# Homo sapiens SEMA4A (Semaphorin-4A)

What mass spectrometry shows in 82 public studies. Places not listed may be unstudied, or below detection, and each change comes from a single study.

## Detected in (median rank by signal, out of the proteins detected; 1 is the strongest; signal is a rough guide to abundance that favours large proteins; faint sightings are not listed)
MM.1S cells	#590 of 5600 (8 studies, middle half 460 to 1100)
NCI-H929 cells	#830 of 8500 (1 study)
bone marrow plasma cells	#1300 of 5900 (1 study)
CD8+ T cells	#1200 of 2900 (1 study)
blood neutrophils	#1700 of 3900 (8 studies, middle half 1600 to 2300)
monocyte-derived macrophages	#2100 of 5700 (3 studies, 1400 to 2400)
mature monocyte-derived dendritic cells (Homo sapiens with human herpesvirus 1)	#1700 of 3800 (1 study)
Ramos cells	#2100 of 5500 (4 studies, 1400 to 3700)
mature monocyte-derived dendritic cells	#1800 of 3800 (1 study)
mature monocyte-derived dendritic cells (Homo sapiens with human herpesvirus 2)	#1900 of 3800 (1 study)
neutrophils	#1800 of 3100 (4 studies, 730 to 2100)
ovarian tumor	#2600 of 6400 (1 study)
monocyte-derived mature dendritic cells (Homo sapiens with Human alphaherpesvirus 1)	#2100 of 3900 (1 study)
low-density neutrophils	#1900 of 3100 (1 study)
monocyte-derived mature dendritic cells	#2100 of 3900 (1 study)
monocyte-derived mature dendritic cells (Homo sapiens with Human alphaherpesvirus 2)	#2200 of 3900 (1 study)
iPSC-derived retinal pigment epithelium	#3200 of 7600 (1 study)
iPSC-derived microglia	#2900 of 6500 (1 study)
T cells	#2500 of 4400 (1 study)
germinal vesicle oocytes	#2900 of 6000 (1 study)
2-cell embryo	#3100 of 6100 (1 study)
prefrontal cortex	#3700 of 8500 (1 study)
OCI-Ly1 cells	#3600 of 7900 (1 study)
Kasumi-1 cells	#2700 of 4500 (1 study)
SD-1 cells	#3100 of 5700 (1 study)
T-ALL cells	#3500 of 7500 (1 study)
pleura	#3100 of 5500 (1 study)
OCI-AML3 cells	#2800 of 4300 (1 study)
iPSC-derived macrophages	#4200 of 9100 (1 study)
MV4-11 cells	#3800 of 7400 (3 studies, 3500 to 6200)
blastocyst	#3400 of 5800 (1 study)
peripheral blood mononuclear cells	#3600 of 6100 (4 studies, 3000 to 3900)
AMO-1 cells	#3400 of 5300 (1 study)
ME-1 cells	#3600 of 5800 (1 study)
OCI-AML2 cells	#3800 of 6100 (1 study)
peripheral blood leukemia cells	#3700 of 5500 (1 study)
THP-1 cells	#3900 of 6100 (3 studies, 3100 to 4100)
Jurkat cells	#4500 of 7700 (3 studies, 3800 to 5000)
melanoma	#4400 of 7300 (1 study)
AML cells	#4200 of 6600 (1 study)
cerebral cortex	#4300 of 6200 (2 studies, 3900 to 4700)
RC-K8 cells	#5000 of 7800 (1 study)
head and neck squamous cell carcinoma tumor	#5700 of 9200 (1 study)
lung	#6200 of 9800 (2 studies, 5600 to 6900)

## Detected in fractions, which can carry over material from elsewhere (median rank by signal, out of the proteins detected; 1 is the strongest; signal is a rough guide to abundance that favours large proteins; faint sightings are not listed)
MM.1S cells, cell surface	#23 of 2900 (1 study)
plasma cells, cell surface	#49 of 3500 (1 study)
CD138+ myeloma plasma cells, cell surface	#29 of 510 (1 study)
AMO-1 cells, cell surface	#170 of 2600 (3 studies, 150 to 320)
BJAB cells, cell surface	#120 of 940 (1 study)
TOM-1 cells, cell surface	#200 of 2300 (1 study)
RPMI 8226 cells, cell surface	#230 of 2900 (2 studies, 170 to 300)
THP-1 cells, cell surface	#100 of 540 (1 study)
myeloma cell lines, cell surface	#130 of 850 (1 study)
monocytes, cell surface	#120 of 500 (1 study)
ARPE-19 cells, extracellular vesicles	#230 of 1700 (1 study)
KOPN-8 cells, cell surface	#480 of 2100 (1 study)
SEM cells, cell surface	#570 of 2400 (1 study)
retinal pigment epithelium, mitochondria-enriched fraction	#820 of 4100 (1 study)

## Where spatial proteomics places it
plasma membrane	THP-1 cells

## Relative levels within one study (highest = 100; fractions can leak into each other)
TOM-1 cells cell surface 100, SEM cells cell surface 25, KOPN-8 cells cell surface 22, REH cells cell surface 12, down to RS4;11 cells cell surface 2
SD-1 cells 100, ME-1 cells 70, OCI-AML2 cells 60, MM1 cells 57, down to NB4 cells 16
CCRF-SB cells 100, MN-60 cells 88, COG-LL-356h cells 85, MOLT-16 cells 80, down to A3 cells 9
MM.1S cells extracellular vesicles 100

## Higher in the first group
human A549 lung carcinoma cells; cisplatin vs dimethylformamide vehicle: 2× (n=5)
primary B cells isolated from human peripheral blood and cultured; EBV infection (4 days) vs uninfected: 3.8× (n=3)
primary B cells isolated from human peripheral blood and cultured; EBV infection (7 days) vs uninfected: 6.2× (n=3)
primary B cells isolated from human peripheral blood and cultured; EBV infection (14 days) vs uninfected: 11× (n=3)
primary B cells isolated from human peripheral blood and cultured; EBV infection (28 days) vs uninfected: 16× (n=3)
cell surface-enriched proteins from primary human CD14+ monocytes cultured overnight; IFNα2a vs untreated: 2.3× (n=5)
human iPSC-derived microglia-like cells; 1000 nM PTN vs untreated: 2× (n=4)
primary human monocyte-derived macrophages differentiated in vitro from blood CD14+ monocytes; M2a (M-CSF, then IL-4 and IL-13) vs M1 (GM-CSF, then LPS and IFN-γ): 4.7× (n=4)
human SEM B-cell acute lymphoblastic leukemia cells carrying an auxin-inducible degron on CTCF; CTCF degradation by IAA (48 h) vs untreated: 1.8× (n=3)
in vitro stimulated primary human T cells; chronic vs acute stimulation at day 8: 2.4× (n=3)

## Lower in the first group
chronically stimulated human primary CD8+ T cells expanded in culture; TWS119 (7 µmol/L) vs DMSO: 2.5× (n=3)
human MM.1S multiple myeloma cells; pomalidomide (24 h) vs DMSO: 1.5× (n=2)
human MM.1S multiple myeloma cells; YKL-06-102 (24 h) vs DMSO: 1.5× (n=2)
human MOLM-14 acute myeloid leukemia cells; 100 nM crenolanib vs DMSO control: 1.4× (n=3)
surface proteins of human monocyte-derived macrophages differentiated in culture from CD14+ blood monocytes; interleukin-4 (M2a polarisation) vs M-CSF-only control: 2.8× (n=2)
in vitro polarized macrophages derived from blood monocytes of healthy donors; M1 polarization (LPS + IFN-gamma) vs M2 polarization (IL-4 + IL-13): 2.1× (n=3)
human OCI-Ly7 diffuse large B cell lymphoma cells; EZH2 inhibitor vs DMSO: 1.6× (n=4)
undifferentiated human THP-1 monocytic cells; 20 nm ammonium gold nanoparticles (15 µg/mL, 24 h) vs untreated: 4.8× (n=3)
extracellular vesicles from human U266 multiple myeloma cells vs extracellular vesicles from human MM.1s multiple myeloma cells; U266 EVs vs MM.1s EVs: quantified only in MM.1s EVs (n=3)

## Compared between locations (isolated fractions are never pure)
extracellular vesicles from conditioned medium of human Jurkat cells; 100,000 g pellet vs 10,000 g pellet: 3× higher (n=3)
Homo sapiens cell surface; RS4;11 B-ALL cells vs EBV B lymphoblastoid cells: 4.1× lower (n=3)

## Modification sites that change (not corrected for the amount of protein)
S738 phosphorylation (Q9H3S1): human pluripotent stem cells differentiating into cerebral organoids; 1 day vs 0 min of differentiation: 1.9× lower (n=4)
S738 phosphorylation (Q9H3S1): human pluripotent stem cells differentiating into cerebral organoids; 4 days vs 0 min of differentiation: 2.5× lower (n=4)
S738 phosphorylation (Q9H3S1): human pluripotent stem cells differentiating into cerebral organoids; 8 days vs 0 min of differentiation: 2.8× lower (n=4)